Title: Homo sapiens TTC38 – Tetratricopeptide repeat protein 38 (entries 1 to 232 of 465)

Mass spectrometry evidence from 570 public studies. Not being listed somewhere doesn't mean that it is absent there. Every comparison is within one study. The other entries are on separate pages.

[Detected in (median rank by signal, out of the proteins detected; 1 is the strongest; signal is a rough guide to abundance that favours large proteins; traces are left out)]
  3D bone model — rank 150 of 3300 (1 study)
  intestinal organoid monolayers (Homo sapiens with microbial community) — rank 450 of 6300 (1 study)
  jejunal enterocytes — rank 500 of 6200 (1 study)
  jejunal mucosa — rank 580 of 6400 (1 study)
  primary hepatocytes — rank 600 of 4900 (3 studies, 580 to 660)
  kidney tubulointerstitium — rank 730 of 6800 (1 study)
  intestinal epithelial cell monolayers — rank 670 of 5500 (1 study)
  kidney tubules — rank 670 of 5000 (1 study)
  hepatocytes — rank 610 of 3500 (7 studies, 390 to 880)
  liver — rank 710 of 4700 (19 studies, middle half 610 to 780)
  patient-derived tumoroids — rank 850 of 6600 (1 study)
  colon mucosa — rank 730 of 4200 (3 studies, 560 to 1300)
  blood — rank 670 of 3400 (1 study)
  iPSC-derived retinal pigment epithelium — rank 1000 of 7600 (1 study)
  kidney cortex — rank 810 of 4600 (2 studies, 620 to 1000)
  jejunal enteroids — rank 980 of 6700 (1 study)
  ileum — rank 770 of 3500 (1 study)
  colon goblet cells — rank 1100 of 6800 (1 study)
  kidney — rank 710 of 3000 (9 studies, middle half 650 to 770)
  exocrine pancreas parenchyma — rank 1100 of 5900 (1 study)
  liver spheroids — rank 870 of 3600 (2 studies, 700 to 1000)
  hepatocyte spheroids — rank 830 of 3200 (3 studies, 620 to 1200)
  bile — rank 670 of 2000 (2 studies, 610 to 740)
  exocrine pancreas — rank 1200 of 5800 (2 studies, 1100 to 1200)
  C3A cells — rank 910 of 3400 (1 study)
  patient-derived glioblastoma cells — rank 990 of 4100 (1 study)
  HepAD38 cells — rank 1100 of 4400 (1 study)
  duodenum — rank 640 of 1500 (1 study)
  enteroids — rank 1300 of 6300 (1 study)
  tubulointerstitium — rank 610 of 1300 (1 study)
  choroid plexus organoids — rank 1400 of 6300 (1 study)
  pancreas — rank 1200 of 4500 (5 studies, 1200 to 1800)
  Merkel cell carcinoma xenograft tumor (Homo sapiens with Mus musculus) — rank 1900 of 11000 (1 study)
  colorectal adenoma — rank 1400 of 5200 (2 studies, 1200 to 1500)
  terminal ileum — rank 750 of 1500 (1 study)
  HepG2 cells — rank 1500 of 6300 (18 studies, middle half 1400 to 2200)
  Hep3B2.1-7 cells — rank 1600 of 6600 (1 study)
  retinal pigment epithelium — rank 1700 of 7100 (1 study)
  KM12SM cells — rank 1600 of 6700 (1 study)
  colon — rank 1300 of 4400 (6 studies, 800 to 1600)
  KM12C cells — rank 1700 of 6800 (1 study)
  breast — rank 1400 of 5000 (2 studies, 1300 to 1500)
  colorectal cancer organoids — rank 1400 of 4600 (4 studies, 640 to 3700)
  intervertebral disc — rank 770 of 1400 (1 study)
  lentoid bodies — rank 1900 of 8700 (1 study)
  ileal surface epithelium — rank 680 of 1100 (1 study)
  reticulocytes — rank 730 of 1200 (1 study)
  intervertebral disc (Homo sapiens with Mycobacterium tuberculosis) — rank 800 of 1400 (1 study)
  glomerulus — rank 1200 of 2900 (2 studies, 1100 to 1300)
  adipocytes — rank 1300 of 3700 (2 studies, 1200 to 1500)
  liver metastasis — rank 1900 of 7000 (1 study)
  cerebral organoids — rank 1800 of 6100 (7 studies, 1200 to 3200)
  ascending colon — rank 1100 of 2300 (1 study)
  transplanted colon organoids — rank 1600 of 4700 (1 study)
  colorectal tumor — rank 1700 of 5100 (4 studies, 1300 to 2100)
  cervical squamous cell carcinoma cells — rank 1900 of 6300 (1 study)
  Caco-2 cells — rank 1800 of 5200 (5 studies, 870 to 3600)
  colon organoids — rank 1400 of 3300 (3 studies, 900 to 1500)
  carotid atherosclerotic plaque — rank 1600 of 4400 (1 study)
  rectal cancer — rank 1600 of 4000 (1 study)
  prostate cancer organoids — rank 2100 of 7100 (1 study)
  HepaRG cells — rank 1200 of 2200 (3 studies, 800 to 1300)
  embryonic stem cells — rank 2400 of 9000 (3 studies, 2200 to 3000)
  bone marrow reticulocytes — rank 1100 of 1700 (1 study)
  tear fluid — rank 1400 of 3100 (3 studies, 1200 to 1600)
  skin-derived mast cells — rank 1600 of 4100 (1 study)
  pancreatic islets — rank 1800 of 4700 (3 studies, 1700 to 2300)
  sperm — rank 1800 of 5000 (5 studies, 910 to 3500)
  heart left ventricle — rank 2100 of 6800 (2 studies, 1900 to 2400)
  pancreatic duct-like organoids — rank 1900 of 5200 (2 studies, 1700 to 2100)
  pancreatic stroma — rank 1900 of 5300 (1 study)
  differentiated neural progenitor cells — rank 2000 of 5900 (1 study)
  AsPC-1 cells — rank 1900 of 5300 (2 studies, 1300 to 2600)
  PSN1 cells — rank 2500 of 8900 (1 study)
  lung endothelial cells — rank 2500 of 8500 (1 study)
  293T cells (Homo sapiens with Severe acute respiratory syndrome coronavirus 2) — rank 2400 of 7600 (1 study)
  embryoid bodies — rank 2400 of 7200 (1 study)
  articular chondrocytes — rank 2400 of 7200 (1 study)
  left ventricle — rank 2100 of 5600 (4 studies, 1400 to 2800)
  differentiated neurons — rank 1600 of 3200 (1 study)
  medulloblastoma — rank 2500 of 7700 (2 studies, 2300 to 2700)
  foreskin fibroblasts — rank 2400 of 7200 (1 study)
  AML cells — rank 2200 of 6000 (3 studies, 2000 to 3700)
  intestine — rank 1500 of 2600 (1 study)
  adrenal gland — rank 2400 of 6900 (2 studies, 2300 to 2500)
  VL-17A cells — rank 2300 of 6100 (1 study)
  H9 embryonic stem cells — rank 2000 of 4600 (1 study)
  cartilage chondrocytes — rank 1600 of 3100 (1 study)
  TEX cells — rank 2400 of 6800 (1 study)
  hESC-derived organoids — rank 2500 of 7200 (1 study)
  placenta barrier model — rank 2500 of 7000 (1 study)
  pancreatic β-like cell spheroids — rank 1400 of 2400 (1 study)
  MDA-MB-231 cells — rank 2100 of 4800 (30 studies, middle half 1600 to 2500)
  SW1463 cells — rank 2800 of 8600 (1 study)
  medulloblastoma tumor — rank 2700 of 8300 (1 study)
  Ewing sarcoma xenograft tumors (Homo sapiens with Mus musculus) — rank 2300 of 5600 (1 study)
  mitral valve — rank 1700 of 3000 (1 study)
  Hs 578T cells — rank 2300 of 5500 (1 study)
  MFM223 and MDA-MB-231 cells — rank 2600 of 6900 (1 study)
  A-498 cells — rank 2600 of 7400 (1 study)
  urine — rank 1400 of 2000 (1 study)
  left ventricle myocardium — rank 1600 of 2800 (1 study)
  mobilized peripheral blood CD34+ cells — rank 2800 of 8300 (1 study)
  leukemic stem/progenitor cells — rank 2800 of 7800 (1 study)
  renal proximal tubular epithelial cells (Homo sapiens with BK polyomavirus) — rank 2500 of 6400 (1 study)
  Huh7 xenograft tumor (Homo sapiens with Mus musculus) — rank 2100 of 4400 (1 study)
  bone marrow plasma cells — rank 2200 of 4900 (2 studies, 2000 to 2400)
  293T cells — rank 2300 of 5400 (2 studies, 2200 to 2400)
  adipose tissue mast cells — rank 1700 of 3000 (1 study)
  skin mast cells — rank 1700 of 2900 (1 study)
  endothelial colony forming cells — rank 2900 of 8300 (1 study)
  LS180 cells — rank 3400 of 11000 (1 study)
  glioblastoma — rank 2900 of 8300 (2 studies, 2300 to 3600)
  low-density neutrophils — rank 1800 of 3100 (1 study)
  kidney endothelial cells — rank 3000 of 8500 (1 study)
  LPS141 cells — rank 2700 of 6600 (1 study)
  renal proximal tubular epithelial cells — rank 2600 of 6400 (1 study)
  H441 cells — rank 2900 of 7700 (2 studies, 2800 to 3000)
  prostate — rank 1700 of 2500 (3 studies, 1200 to 4000)
  myocardium — rank 1700 of 2800 (1 study)
  visceral adipose tissue — rank 1600 of 2500 (1 study)
  peripheral blood leukocytes — rank 2100 of 4100 (1 study)
  cortical organoids — rank 2300 of 4900 (4 studies, 1900 to 3200)
  IMR-90 cells — rank 2900 of 7500 (1 study)
  pancreatic neuroendocrine neoplasm — rank 2800 of 7000 (1 study)
  aortic endothelial cells — rank 2600 of 6100 (2 studies, 2500 to 2800)
  anterior lens capsule — rank 2500 of 5500 (1 study)
  Huh7 cells (Homo sapiens with Severe acute respiratory syndrome coronavirus 2) — rank 2900 of 7600 (1 study)
  pancreatic tumor — rank 3100 of 8200 (2 studies, 2400 to 3700)
  KM12 cells — rank 2500 of 5500 (2 studies, 1300 to 3700)
  left atrium — rank 2500 of 5300 (1 study)
  LM3 cells — rank 2500 of 5300 (1 study)
  cultured adipocytes — rank 2700 of 6000 (1 study)
  VCaP cells — rank 2700 of 6300 (2 studies, 2600 to 2900)
  brain organoids (Homo sapiens with Oropouche virus) — rank 2500 of 5200 (1 study)
  blood outgrowth endothelial cells — rank 3200 of 8300 (1 study)
  stem cell-derived islets — rank 2400 of 4700 (1 study)
  liver endothelial cells — rank 3200 of 8400 (1 study)
  SNU-423 cells — rank 2900 of 6600 (1 study)
  HUVEC — rank 3100 of 7500 (4 studies, 1900 to 3300)
  right atrium — rank 2600 of 5200 (2 studies, 2200 to 2900)
  Huh7 cells — rank 3100 of 7400 (8 studies, middle half 1900 to 3800)
  CD34+ hematopoietic stem/progenitor cells — rank 3000 of 7000 (1 study)
  MV4-11 cells — rank 3000 of 7000 (4 studies, 2400 to 3700)
  HMC3 cells — rank 3300 of 8200 (1 study)
  SK-MEL-28 cells — rank 3800 of 11000 (1 study)
  neutrophils — rank 2000 of 3000 (1 study)
  metastatic pancreatic ductal adenocarcinoma tumor — rank 3100 of 7000 (1 study)
  lung adenocarcinoma cells — rank 3100 of 7100 (2 studies, 2300 to 3900)
  Ishikawa cells — rank 3000 of 6800 (1 study)
  cardiac endothelial cells — rank 3400 of 8400 (1 study)
  teratoma — rank 2200 of 3400 (1 study)
  iPSC-derived midbrain progenitor cells — rank 3000 of 6700 (1 study)
  breast tumor — rank 3100 of 6700 (1 study)
  HCCLM3 cells — rank 2900 of 5800 (1 study)
  brain endothelial cells — rank 3500 of 8500 (1 study)
  2-cell embryo — rank 2900 of 6100 (1 study)
  HEK293T cells — rank 3200 of 7000 (23 studies, middle half 2700 to 3700)
  OV81.2 cells — rank 3200 of 7200 (1 study)
  cardiac organoids — rank 3100 of 6600 (1 study)
  thyroid gland — rank 2400 of 4100 (2 studies, 2300 to 2600)
  kidney organoids — rank 2400 of 3800 (2 studies, 1800 to 2900)
  soleus muscle — rank 2600 of 4700 (2 studies, 2100 to 3200)
  umbilical vein endothelial cells — rank 3100 of 6500 (1 study)
  THP-1 cells — rank 2600 of 4400 (5 studies, 2200 to 4200)
  MDA-MB-468 cells — rank 4000 of 11000 (1 study)
  neural progenitor cells — rank 3300 of 7300 (3 studies, 3200 to 4000)
  AGS cells — rank 3100 of 6500 (2 studies, 3000 to 3300)
  brain microvascular endothelial cells — rank 2700 of 4900 (3 studies, 2500 to 3500)
  lung microvascular endothelial cells — rank 2700 of 4600 (1 study)
  hematopoietic stem cells — rank 2400 of 3500 (1 study)
  Caco-2 cells (Homo sapiens with Severe acute respiratory syndrome coronavirus 2) — rank 3200 of 6300 (2 studies, 2700 to 3600)
  KM12L4a cells — rank 3000 of 5600 (1 study)
  head and neck squamous cell carcinoma tumor — rank 3900 of 9200 (1 study)
  MIA PaCa-2 cells — rank 3300 of 6500 (4 studies, 2400 to 5100)
  lung — rank 3100 of 5800 (5 studies, 2100 to 3800)
  stem cell-derived cardiomyocyte aggregates — rank 2600 of 4000 (1 study)
  U2OS cells — rank 3600 of 7800 (6 studies, 2900 to 4900)
  melanoma — rank 3500 of 7300 (3 studies, 2800 to 5100)
  white matter — rank 3400 of 6900 (1 study)
  interventricular septum — rank 3000 of 5400 (1 study)
  THP-1 macrophages — rank 3100 of 5500 (2 studies, 2400 to 3700)
  ovarian clear cell carcinoma cells — rank 3200 of 6100 (1 study)
  pleura — rank 3100 of 5500 (1 study)
  mammary xenograft tumor (Homo sapiens with Mus musculus) — rank 3700 of 8100 (1 study)
  induced hepatocytes — rank 3200 of 5900 (1 study)
  prostate cancer cells — rank 4100 of 9600 (1 study)
  MelJuSo cells — rank 3400 of 6700 (1 study)
  OVCAR-8 cells — rank 3200 of 6000 (1 study)
  peripheral blood mononuclear cells — rank 3400 of 6500 (2 studies, 2900 to 3900)
  tumor — rank 3300 of 6200 (1 study)
  pancreatic stellate cells — rank 2700 of 4200 (1 study)
  lung tumor — rank 3400 of 6600 (3 studies, 2700 to 4500)
  granulosa cells — rank 3000 of 5200 (2 studies, 2800 to 3300)
  HT-29 cells — rank 4000 of 9100 (3 studies, 3500 to 4500)
  platelets — rank 2600 of 3800 (2 studies, 2400 to 2800)
  urinary bladder — rank 2900 of 4600 (1 study)
  22Rv1 cells — rank 3100 of 5200 (3 studies, 2100 to 3500)
  aortic valve — rank 2700 of 3800 (1 study)
  stem cell-derived cerebral organoids — rank 3200 of 5600 (1 study)
  MUTZ-3 cells — rank 2800 of 4200 (1 study)
  MRC-5 cells (Homo sapiens with Simian adenovirus Y25 with Severe acute respiratory syndrome coronavirus 2) — rank 3300 of 5900 (1 study)
  kidney tubular epithelial cells — rank 4100 of 9200 (1 study)
  Calu-3 cells (Homo sapiens with Severe acute respiratory syndrome coronavirus 2) — rank 3700 of 7400 (3 studies, 3400 to 3700)
  A2780 cells — rank 3800 of 7600 (2 studies, 3500 to 4000)
  GP2d cells — rank 3400 of 6200 (1 study)
  LNCaP cells — rank 3500 of 6600 (3 studies, 2900 to 4400)
  OCI-AML3 cells — rank 3400 of 6000 (1 study)
  esophagus — rank 3400 of 5900 (2 studies, 2700 to 4100)
  iPSC-derived microglia — rank 3600 of 6700 (2 studies, 3500 to 3700)
  MRC-5 cells — rank 3400 of 5900 (1 study)
  T47D cells — rank 3000 of 4700 (2 studies, 1600 to 4400)
  iPSC-derived macrophages — rank 4200 of 9100 (1 study)
  K562 cells — rank 3800 of 7400 (10 studies, middle half 3400 to 4700)
  gastric cancer cell lines — rank 3800 of 7500 (1 study)
  fibroblasts (Homo sapiens with human cytomegalovirus) — rank 3600 of 6600 (1 study)
  HT-1080 cells — rank 4000 of 8200 (1 study)
  MCF10A cells — rank 4000 of 8400 (2 studies, 3800 to 4200)
  CD8+ CAR-T cells — rank 3500 of 6400 (1 study)
  ovarian carcinoma — rank 2900 of 4400 (1 study)
  luminal progenitor cells — rank 3400 of 5800 (1 study)
  Kasumi-1 cells — rank 2900 of 4200 (1 study)
  SK-MEL-147 cells — rank 4000 of 8000 (1 study)
  coronary artery endothelial cells — rank 3100 of 4800 (2 studies)
  MEG-01 cells — rank 3800 of 7300 (2 studies, 2900 to 4800)
  occipital artery — rank 2900 of 4200 (1 study)
  liver sinusoidal endothelial cells — rank 3700 of 6800 (1 study)
  skin fibroblasts — rank 3900 of 7300 (2 studies, 3000 to 4800)
  brain — rank 3400 of 5500 (2 studies, 3000 to 3700)
  HAP1 cells — rank 3900 of 7400 (6 studies, 3000 to 4500)
  lymphoma cell lines — rank 4400 of 9100 (1 study)
  cholangiocytes — rank 4000 of 7500 (1 study)